PC 18:2_22:6

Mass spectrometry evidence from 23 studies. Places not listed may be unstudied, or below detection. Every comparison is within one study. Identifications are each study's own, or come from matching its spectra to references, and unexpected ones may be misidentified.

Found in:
• liver (Mus musculus) | 4 studies
• heart (Mus musculus) | 2 studies
• skeletal muscle (Danio rerio) | 1 study
• dried blood spots (Homo sapiens) | 1 study
• blood serum (Homo sapiens) | 1 study
• blood plasma (Homo sapiens) | 1 study
• A375 cells (Homo sapiens) | 1 study
• MCF-7 cells (Homo sapiens) | 1 study
• A549 cells (Homo sapiens) | 1 study
• MIA PaCa-2 cells (Homo sapiens) | 1 study
• RCC4 cells (Homo sapiens) | 1 study
• blood plasma (Mesocricetus auratus) | 1 study
• adrenal gland (Mus musculus) | 1 study
• brain (Mus musculus) | 1 study
• brown adipose tissue (Mus musculus) | 1 study
• ear skin (Mus musculus) | 1 study
• eye (Mus musculus) | 1 study
• kidney (Mus musculus) | 1 study
• skeletal muscle (Mus musculus) | 1 study
• small intestine (Mus musculus) | 1 study
• white adipose tissue (Mus musculus) | 1 study
• adipose tissue (Mus musculus) | 1 study
• blood serum (Mus musculus) | 1 study
• spinal cord (Mus musculus) | 1 study
• bone marrow-derived macrophages (Mus musculus) | 1 study
• CD8+ T cells (Mus musculus) | 1 study
• white adipose tissue (Myotis lucifugus) | 1 study
• optic tectum (Xenopus laevis) | 1 study

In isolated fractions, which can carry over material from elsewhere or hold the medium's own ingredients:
• heart, mitochondria (Mus musculus) | 1 study
• skeletal muscle, mitochondria (Mus musculus) | 1 study

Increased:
• human A375 melanoma cells; ranolazine vs no ranolazine, in vemurafenib-resistant cells: 3.2× (n=4)
• adrenal gland of 8-10 week old male C57BL/6J mice; Fads2 knockout vs wild type: 4.6× (n=3)
• brain of 8-10 week old male C57BL/6J mice; Fads2 knockout vs wild type: 1.6× (n=3)

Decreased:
• human A375 melanoma cells; vemurafenib-resistant vs parental: 2.8× (n=4)
• blood plasma of female golden Syrian hamsters; SARS-CoV-2 infection vs mock, day 4: 1.7× (n=5)
• hearts of seven-month-old male mice on a chow diet, fed; VLCAD knockout vs wild type, both on chow diet and fed: 1.5× (n=9)
• hearts of seven-month-old male mice on a high-fat diet, fasted 24 h; VLCAD knockout vs wild type, both on high-fat diet and fasted: 2.3× (n=10)
• kidney of 8-10 week old male C57BL/6J mice; Fads2 knockout vs wild type: 1.9× (n=3)
• liver of 8-10 week old male C57BL/6J mice; Fads2 knockout vs wild type: 1.5× (n=3)